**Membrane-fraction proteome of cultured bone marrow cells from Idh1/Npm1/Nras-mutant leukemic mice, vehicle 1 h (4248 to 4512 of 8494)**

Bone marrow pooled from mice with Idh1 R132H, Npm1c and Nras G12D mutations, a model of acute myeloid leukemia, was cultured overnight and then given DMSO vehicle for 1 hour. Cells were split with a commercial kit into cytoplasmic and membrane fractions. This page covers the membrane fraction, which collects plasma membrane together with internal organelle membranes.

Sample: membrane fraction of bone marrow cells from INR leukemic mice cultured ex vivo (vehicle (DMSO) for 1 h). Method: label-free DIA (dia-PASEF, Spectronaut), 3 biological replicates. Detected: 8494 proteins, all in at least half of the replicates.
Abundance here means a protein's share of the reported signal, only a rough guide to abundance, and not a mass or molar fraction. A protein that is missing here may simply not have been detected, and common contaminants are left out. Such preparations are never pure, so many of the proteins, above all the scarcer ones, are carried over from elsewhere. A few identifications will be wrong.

| rank | gene name | protein name | amount (ppm) |
| --- | --- | --- | --- |
| 4248 | Mphosph10 | U3 small nucleolar ribonucleoprotein protein MPP10 | 22 |
| 4249 | Gstk1 | Glutathione S-transferase kappa 1 | 22 |
| 4250 | Med30 | Mediator of RNA polymerase II transcription subunit 30 | 22 |
| 4251 | Nmi | N-myc-interactor | 22 |
| 4252 | Shoc2 | Leucine-rich repeat protein SHOC-2 | 22 |
| 4253 | Gpat4 | Glycerol-3-phosphate acyltransferase 4 | 22 |
| 4254 | Mdp1 | Magnesium-dependent phosphatase 1 | 22 |
| 4255 | Mfsd3 | Major facilitator superfamily domain-containing protein 3 | 22 |
| 4256 | Ppp1r10 | Serine/threonine-protein phosphatase 1 regulatory subunit 10 | 22 |
| 4257 | Gcc1 | GRIP and coiled-coil domain-containing protein 1 | 22 |
| 4258 | Edem2 | ER degradation-enhancing alpha-mannosidase-like protein 2 | 22 |
| 4259 | Cryzl1 | Quinone oxidoreductase-like protein 1 | 22 |
| 4260 | Ccnk | Cyclin-K | 22 |
| 4261 | Dnttip1 | Deoxynucleotidyltransferase terminal-interacting protein 1 | 22 |
| 4262 | Gm12250 | Interferon-gamma-inducible GTPase 10 | 22 |
| 4263 | Ccdc25 | Coiled-coil domain-containing protein 25 | 22 |
| 4264 | Slc11a1 | Natural resistance-associated macrophage protein 1 | 22 |
| 4265 | Specc1l | Cytospin-A | 22 |
| 4266 | Emilin2 | EMILIN-2 | 22 |
| 4267 | Pstpip2 | Proline-serine-threonine phosphatase-interacting protein 2 | 22 |
| 4268 | Apip | Methylthioribulose-1-phosphate dehydratase | 22 |
| 4269 | Wdhd1 | WD repeat and HMG-box DNA-binding protein 1 | 22 |
| 4270 | Tmem161a | Transmembrane protein 161A | 22 |
| 4271 | Tcn2 | Transcobalamin-2 | 22 |
| 4272 | Trappc11 | Trafficking protein particle complex subunit 11 | 22 |
| 4273 | Nudcd1 | NudC domain-containing protein 1 | 22 |
| 4274 | Trappc6b | Trafficking protein particle complex subunit 6B | 22 |
| 4275 | Scap | Sterol regulatory element-binding protein cleavage-activating protein | 22 |
| 4276 | Mgat5 | Alpha-1,6-mannosylglycoprotein 6-beta-N-acetylglucosaminyltransferase A | 21 |
| 4277 | Ptpn7 | Tyrosine-protein phosphatase non-receptor type 7 | 21 |
| 4278 | Mief1 | Mitochondrial dynamics protein MID51 | 21 |
| 4279 | Lancl2 | LanC-like protein 2 | 21 |
| 4280 | Septin10 | Septin-10 | 21 |
| 4281 | Metap1d | Methionine aminopeptidase 1D, mitochondrial | 21 |
| 4282 | Chst14 | Carbohydrate sulfotransferase 14 | 21 |
| 4283 | Nom1 | Nucleolar MIF4G domain-containing protein 1 | 21 |
| 4284 | Apeh | Acylamino-acid-releasing enzyme | 21 |
| 4285 | Bod1l | Biorientation of chromosomes in cell division protein 1-like 1 | 21 |
| 4286 | Ina | Alpha-internexin | 21 |
| 4287 | Plekha2 | Pleckstrin homology domain-containing family A member 2 | 21 |
| 4288 | Cox7a1 | Cytochrome c oxidase subunit 7A1, mitochondrial | 21 |
| 4289 | Fndc3a | Fibronectin type-III domain-containing protein 3A | 21 |
| 4290 | Wdr48 | WD repeat-containing protein 48 | 21 |
| 4291 | Dhx8 | ATP-dependent RNA helicase DHX8 | 21 |
| 4292 | Serf2 | Small EDRK-rich factor 2 | 21 |
| 4293 | Spast | Spastin | 21 |
| 4294 | Ppp3cb | Serine/threonine-protein phosphatase 2B catalytic subunit beta isoform | 21 |
| 4295 | Ccnt1 | Cyclin-T1 | 21 |
| 4296 | Tbcc | Tubulin-specific chaperone C | 21 |
| 4297 | Daxx | Death domain-associated protein 6 | 21 |
| 4298 | B3galt6 | Beta-1,3-galactosyltransferase 6 | 21 |
| 4299 | Herc4 | Probable E3 ubiquitin-protein ligase HERC4 | 21 |
| 4300 | Rtf2 | Replication termination factor 2 | 21 |
| 4301 | Ccdc50 | Coiled-coil domain-containing protein 50 | 21 |
| 4302 | Vps41 | Vacuolar protein sorting-associated protein 41 homolog | 21 |
| 4303 | Tmem65 | Transmembrane protein 65 | 21 |
| 4304 | Eipr1 | EARP and GARP complex-interacting protein 1 | 21 |
| 4305 | Gtf3c1 | General transcription factor 3C polypeptide 1 | 21 |
| 4306 | Hdhd3 | Haloacid dehalogenase-like hydrolase domain-containing protein 3 | 21 |
| 4307 | Parg | Poly(ADP-ribose) glycohydrolase | 21 |
| 4308 | Pdcl3 | Phosducin-like protein 3 | 21 |
| 4309 | Ugcg | Ceramide glucosyltransferase | 21 |
| 4310 | Nhsl2 | NHS-like protein 2 | 21 |
| 4311 | Ankrd46 | Ankyrin repeat domain-containing protein 46 | 21 |
| 4312 | Ly9 | T-lymphocyte surface antigen Ly-9 | 21 |
| 4313 | Ncapd3 | Condensin-2 complex subunit D3 | 21 |
| 4314 | Gpatch1 | G patch domain-containing protein 1 | 21 |
| 4315 | Mvd | Diphosphomevalonate decarboxylase | 21 |
| 4316 | Nqo2 | Ribosyldihydronicotinamide dehydrogenase [quinone] | 21 |
| 4317 | Asap1 | Arf-GAP with SH3 domain, ANK repeat and PH domain-containing protein 1 | 21 |
| 4318 | Gtf3c4 | General transcription factor 3C polypeptide 4 | 21 |
| 4319 | Xpc | DNA repair protein complementing XP-C cells homolog | 21 |
| 4320 | Rab37 | Ras-related protein Rab-37 | 21 |
| 4321 | Ppat | Amidophosphoribosyltransferase | 21 |
| 4322 | Cd274 | Programmed cell death 1 ligand 1 | 21 |
| 4323 | Ccdc127 | Coiled-coil domain-containing protein 127 | 21 |
| 4324 | Slc8b1 | Mitochondrial sodium/calcium exchanger protein | 21 |
| 4325 | Kat7 | Histone acetyltransferase KAT7 | 21 |
| 4326 | Rbm19 | Probable RNA-binding protein 19 | 21 |
| 4327 | Ankrd17 | Ankyrin repeat domain-containing protein 17 | 21 |
| 4328 | Junb | Transcription factor JunB | 21 |
| 4329 | Rcl1 | RNA 3'-terminal phosphate cyclase-like protein | 21 |
| 4330 | Poglut3 | Protein O-glucosyltransferase 3 | 21 |
| 4331 | Alg3 | Dol-P-Man:Man(5)GlcNAc(2)-PP-Dol alpha-1,3-mannosyltransferase | 21 |
| 4332 | Tmem230 | Transmembrane protein 230 | 21 |
| 4333 | Cic | Protein capicua homolog | 21 |
| 4334 | Rsrc2 | Arginine/serine-rich coiled-coil protein 2 | 21 |
| 4335 | Nlrp3 | NACHT, LRR and PYD domains-containing protein 3 | 21 |
| 4336 | Setx | Probable helicase senataxin | 21 |
| 4337 | Bfar | Bifunctional apoptosis regulator | 21 |
| 4338 | Pogz | Pogo transposable element with ZNF domain | 21 |
| 4339 | Pym1 | Partner of Y14 and mago | 21 |
| 4340 | Slc26a2 | Sulfate transporter | 21 |
| 4341 | Pex1 | Peroxisomal ATPase PEX1 | 21 |
| 4342 | Pnpla8 | Calcium-independent phospholipase A2-gamma | 21 |
| 4343 | Sipa1 | Signal-induced proliferation-associated protein 1 | 21 |
| 4344 | Nr3c1 | Glucocorticoid receptor | 21 |
| 4345 | Agfg2 | Arf-GAP domain and FG repeat-containing protein 2 | 21 |
| 4346 | Sra1 | Steroid receptor RNA activator 1 | 21 |
| 4347 | Ube2j2 | Ubiquitin-conjugating enzyme E2 J2 | 21 |
| 4348 | Slc30a5 | Proton-coupled zinc antiporter SLC30A5 | 21 |
| 4349 | Ambra1 | Activating molecule in BECN1-regulated autophagy protein 1 | 21 |
| 4350 | Med12 | Mediator of RNA polymerase II transcription subunit 12 | 21 |
| 4351 | Kxd1 | KxDL motif-containing protein 1 | 21 |
| 4352 | Wdr26 | WD repeat-containing protein 26 | 21 |
| 4353 | Commd7 | COMM domain-containing protein 7 | 21 |
| 4354 | Tyms | Thymidylate synthase | 21 |
| 4355 | Slc25a30 | Kidney mitochondrial carrier protein 1 | 21 |
| 4356 | Dnmt3a | DNA (cytosine-5)-methyltransferase 3A | 21 |
| 4357 | Lsm11 | U7 snRNA-associated Sm-like protein LSm11 | 21 |
| 4358 | Becn1 | Beclin-1 | 21 |
| 4359 | Nacc1 | Nucleus accumbens-associated protein 1 | 21 |
| 4360 | Tssc4 | U5 small nuclear ribonucleoprotein TSSC4 | 20 |
| 4361 | Svil | Supervillin | 20 |
| 4362 | Q6PIU9 | Uncharacterized protein FLJ45252 homolog | 20 |
| 4363 | Xpo7 | Exportin-7 | 20 |
| 4364 | Pgap1 | GPI inositol-deacylase | 20 |
| 4365 | Tmem41a | Transmembrane protein 41A | 20 |
| 4366 | Champ1 | Chromosome alignment-maintaining phosphoprotein 1 | 20 |
| 4367 | Slc41a3 | Solute carrier family 41 member 3 | 20 |
| 4368 | Arl5a | ADP-ribosylation factor-like protein 5A | 20 |
| 4369 | Setdb1 | Histone-lysine N-methyltransferase SETDB1 | 20 |
| 4370 | Gopc | Golgi-associated PDZ and coiled-coil motif-containing protein | 20 |
| 4371 | Pola2 | DNA polymerase alpha subunit B | 20 |
| 4372 | Cyp11a1 | Cholesterol side-chain cleavage enzyme, mitochondrial | 20 |
| 4373 | Mecp2 | Methyl-CpG-binding protein 2 | 20 |
| 4374 | Golph3l | Golgi phosphoprotein 3-like | 20 |
| 4375 | Usp8 | Ubiquitin carboxyl-terminal hydrolase 8 | 20 |
| 4376 | Eefsec | Selenocysteine-specific elongation factor | 20 |
| 4377 | Myo7a | Unconventional myosin-VIIa | 20 |
| 4378 | Slc35a3 | UDP-N-acetylglucosamine transporter | 20 |
| 4379 | Furin | Furin | 20 |
| 4380 | Klf13 | Krueppel-like factor 13 | 20 |
| 4381 | Ephx1 | Epoxide hydrolase 1 | 20 |
| 4382 | Cxcr4 | C-X-C chemokine receptor type 4 | 20 |
| 4383 | Rbms1 | RNA-binding motif, single-stranded-interacting protein 1 | 20 |
| 4384 | Sirt7 | NAD-dependent protein deacetylase sirtuin-7 | 20 |
| 4385 | Kpna1 | Importin subunit alpha-5 | 20 |
| 4386 | Cbr1 | Carbonyl reductase [NADPH] 1 | 20 |
| 4387 | Brms1 | Breast cancer metastasis-suppressor 1 homolog | 20 |
| 4388 | Ryr1 | Ryanodine receptor 1 | 20 |
| 4389 | Ctso | Cathepsin O | 20 |
| 4390 | Ddx20 | Probable ATP-dependent RNA helicase DDX20 | 20 |
| 4391 | Pclaf | PCNA-associated factor | 20 |
| 4392 | Abcc5 | ATP-binding cassette sub-family C member 5 | 20 |
| 4393 | Mto1 | 5-taurinomethyluridine-[tRNA] synthase subunit MTO1, mitochondrial | 20 |
| 4394 | Irak3 | Interleukin-1 receptor-associated kinase 3 | 20 |
| 4395 | Jakmip1 | Janus kinase and microtubule-interacting protein 1 | 20 |
| 4396 | Dnase1l1 | Deoxyribonuclease-1-like 1 | 20 |
| 4397 | Tmem131 | Transmembrane protein 131 | 20 |
| 4398 | Wac | WW domain-containing adapter protein with coiled-coil | 20 |
| 4399 | Haao | 3-hydroxyanthranilate 3,4-dioxygenase | 20 |
| 4400 | Wdfy2 | WD repeat and FYVE domain-containing protein 2 | 20 |
| 4401 | Usp20 | Ubiquitin carboxyl-terminal hydrolase 20 | 20 |
| 4402 | Galnt4 | Polypeptide N-acetylgalactosaminyltransferase 4 | 20 |
| 4403 | Tbk1 | Serine/threonine-protein kinase TBK1 | 20 |
| 4404 | Vps36 | Vacuolar protein-sorting-associated protein 36 | 20 |
| 4405 | Fcho1 | F-BAR domain only protein 1 | 20 |
| 4406 | Ube3a | Ubiquitin-protein ligase E3A | 20 |
| 4407 | Wdr44 | WD repeat-containing protein 44 | 20 |
| 4408 | Rpp25l | Ribonuclease P protein subunit p25-like protein | 20 |
| 4409 | Gapvd1 | GTPase-activating protein and VPS9 domain-containing protein 1 | 20 |
| 4410 | Dgat1 | Diacylglycerol O-acyltransferase 1 | 20 |
| 4411 | Lrch3 | DISP complex protein LRCH3 | 20 |
| 4412 | Fgd3 | FYVE, RhoGEF and PH domain-containing protein 3 | 20 |
| 4413 | Eif4g3 | Eukaryotic translation initiation factor 4 gamma 3 | 20 |
| 4414 | Senp3 | Sentrin-specific protease 3 | 20 |
| 4415 | Timmdc1 | Complex I assembly factor TIMMDC1, mitochondrial | 20 |
| 4416 | Asns | Asparagine synthetase [glutamine-hydrolyzing] | 20 |
| 4417 | Epb41l1 | Band 4.1-like protein 1 | 20 |
| 4418 | Gins3 | DNA replication complex GINS protein PSF3 | 20 |
| 4419 | Birc6 | Dual E2 ubiquitin-conjugating enzyme/E3 ubiquitin-protein ligase BIRC6 | 20 |
| 4420 | Bola3 | BolA-like protein 3 | 20 |
| 4421 | Cox14 | Cytochrome c oxidase assembly protein COX14 | 20 |
| 4422 | Brd8 | Bromodomain-containing protein 8 | 20 |
| 4423 | Wfs1 | Wolframin | 20 |
| 4424 | Mtrf1l | Peptide chain release factor 1-like, mitochondrial | 20 |
| 4425 | Cd69 | Early activation antigen CD69 | 20 |
| 4426 | Nek9 | Serine/threonine-protein kinase Nek9 | 20 |
| 4427 | Sdhaf4 | Succinate dehydrogenase assembly factor 4, mitochondrial | 20 |
| 4428 | LRWD1 | Leucine-rich repeat and WD repeat-containing protein 1 | 20 |
| 4429 | Med13l | Mediator of RNA polymerase II transcription subunit 13-like | 20 |
| 4430 | Ramac | RNA guanine-N7 methyltransferase activating subunit | 20 |
| 4431 | Rb1 | Retinoblastoma-associated protein | 20 |
| 4432 | Nme6 | Nucleoside diphosphate kinase 6 | 20 |
| 4433 | Arnt | Aryl hydrocarbon receptor nuclear translocator | 20 |
| 4434 | Polr2h | DNA-directed RNA polymerases I, II, and III subunit RPABC3 | 20 |
| 4435 | B3gat3 | Galactosylgalactosylxylosylprotein 3-beta-glucuronosyltransferase 3 | 20 |
| 4436 | Pitpnm1 | Membrane-associated phosphatidylinositol transfer protein 1 | 20 |
| 4437 | Gnpnat1 | Glucosamine 6-phosphate N-acetyltransferase | 20 |
| 4438 | Gmppa | Mannose-1-phosphate guanylyltransferase regulatory subunit alpha | 20 |
| 4439 | Rabggta | Geranylgeranyl transferase type-2 subunit alpha | 20 |
| 4440 | Tmem164 | Transmembrane protein 164 | 20 |
| 4441 | Clasp1 | CLIP-associating protein 1 | 20 |
| 4442 | Appl1 | DCC-interacting protein 13-alpha | 20 |
| 4443 | Irf3 | Interferon regulatory factor 3 | 20 |
| 4444 | Zdhhc5 | Palmitoyltransferase ZDHHC5 | 20 |
| 4445 | Usp4 | Ubiquitin carboxyl-terminal hydrolase 4 | 20 |
| 4446 | Utp6 | U3 small nucleolar RNA-associated protein 6 homolog | 20 |
| 4447 | Cblb | E3 ubiquitin-protein ligase CBL-B | 20 |
| 4448 | Il10rb | Interleukin-10 receptor subunit beta | 20 |
| 4449 | Nvl | Nuclear valosin-containing protein-like | 20 |
| 4450 | Necap1 | Adaptin ear-binding coat-associated protein 1 | 20 |
| 4451 | Mbnl3 | Muscleblind-like protein 3 | 20 |
| 4452 | Nuak2 | NUAK family SNF1-like kinase 2 | 20 |
| 4453 | Rab12 | Ras-related protein Rab-12 | 20 |
| 4454 | Il4i1 | L-amino-acid oxidase | 20 |
| 4455 | Pex5 | Peroxisomal targeting signal 1 receptor | 20 |
| 4456 | Plxnc1 | Plexin-C1 | 20 |
| 4457 | Patl1 | Protein PAT1 homolog 1 | 20 |
| 4458 | Fhit | Bis(5'-adenosyl)-triphosphatase | 20 |
| 4459 | Dimt1 | Dimethyladenosine transferase | 20 |
| 4460 | Nsun4 | 5-cytosine rRNA methyltransferase NSUN4 | 20 |
| 4461 | Ints15 | Integrator complex subunit 15 | 20 |
| 4462 | Rint1 | RAD50-interacting protein 1 | 19 |
| 4463 | Endou | Uridylate-specific endoribonuclease | 19 |
| 4464 | Tmcc1 | Transmembrane and coiled-coil domains protein 1 | 19 |
| 4465 | Selp | P-selectin | 19 |
| 4466 | Mettl1 | tRNA (guanine-N(7)-)-methyltransferase | 19 |
| 4467 | Rmnd1 | Required for meiotic nuclear division protein 1 homolog | 19 |
| 4468 | Nfatc1 | Nuclear factor of activated T-cells, cytoplasmic 1 | 19 |
| 4469 | Nr2c2 | Nuclear receptor subfamily 2 group C member 2 | 19 |
| 4470 | Tonsl | Tonsoku-like protein | 19 |
| 4471 | Nlrc4 | NLR family CARD domain-containing protein 4 | 19 |
| 4472 | Dusp3 | Dual specificity protein phosphatase 3 | 19 |
| 4473 | Papss1 | Bifunctional 3'-phosphoadenosine 5'-phosphosulfate synthase 1 | 19 |
| 4474 | Kmt5c | Histone-lysine N-methyltransferase KMT5C | 19 |
| 4475 | Tns3 | Tensin-3 | 19 |
| 4476 | Ip6k1 | Inositol hexakisphosphate kinase 1 | 19 |
| 4477 | Scnm1 | Sodium channel modifier 1 | 19 |
| 4478 | Smg5 | Nonsense-mediated mRNA decay factor SMG5 | 19 |
| 4479 | Nelfa | Negative elongation factor A | 19 |
| 4480 | Q8C708 | Transmembrane protein C16orf54 homolog | 19 |
| 4481 | Thnsl1 | Threonine synthase-like 1 | 19 |
| 4482 | Tysnd1 | Peroxisomal leader peptide-processing protease | 19 |
| 4483 | Cbfa2t3 | Protein CBFA2T3 | 19 |
| 4484 | Dnajc25 | DnaJ homolog subfamily C member 25 | 19 |
| 4485 | Slc7a11 | Cystine/glutamate transporter | 19 |
| 4486 | Pycr3 | Pyrroline-5-carboxylate reductase 3 | 19 |
| 4487 | Znf609 | Zinc finger protein 609 | 19 |
| 4488 | Ndst1 | Bifunctional heparan sulfate N-deacetylase/N-sulfotransferase 1 | 19 |
| 4489 | Ankh | Mineralization regulator ANKH | 19 |
| 4490 | Ankrd44 | Serine/threonine-protein phosphatase 6 regulatory ankyrin repeat subunit B | 19 |
| 4491 | Armc8 | Armadillo repeat-containing protein 8 | 19 |
| 4492 | Crat | Carnitine O-acetyltransferase | 19 |
| 4493 | Tiprl | TIP41-like protein | 19 |
| 4494 | Glce | D-glucuronyl C5-epimerase | 19 |
| 4495 | Dera | Deoxyribose-phosphate aldolase | 19 |
| 4496 | Mtmr3 | Phosphatidylinositol-3,5-bisphosphate 3-phosphatase MTMR3 | 19 |
| 4497 | Gtf2b | Transcription initiation factor IIB | 19 |
| 4498 | Vps72 | Vacuolar protein sorting-associated protein 72 homolog | 19 |
| 4499 | Fut7 | Alpha-(1,3)-fucosyltransferase 7 | 19 |
| 4500 | Actr10 | Actin-related protein 10 | 19 |
| 4501 | Cd40 | Tumor necrosis factor receptor superfamily member 5 | 19 |
| 4502 | Mmp8 | Neutrophil collagenase | 19 |
| 4503 | Gng10 | Guanine nucleotide-binding protein G(I)/G(S)/G(O) subunit gamma-10 | 19 |
| 4504 | Cytip | Cytohesin-interacting protein | 19 |
| 4505 | Map3k20 | Mitogen-activated protein kinase kinase kinase 20 | 19 |
| 4506 | Tmem176a | Transmembrane protein 176A | 19 |
| 4507 | Noc3l | Nucleolar complex protein 3 homolog | 19 |
| 4508 | C2cd5 | C2 domain-containing protein 5 | 19 |
| 4509 | Gsk3a | Glycogen synthase kinase-3 alpha | 19 |
| 4510 | Gtf3c2 | General transcription factor 3C polypeptide 2 | 19 |
| 4511 | Jaml | Junctional adhesion molecule-like | 19 |
| 4512 | Chsy1 | Chondroitin sulfate synthase 1 | 19 |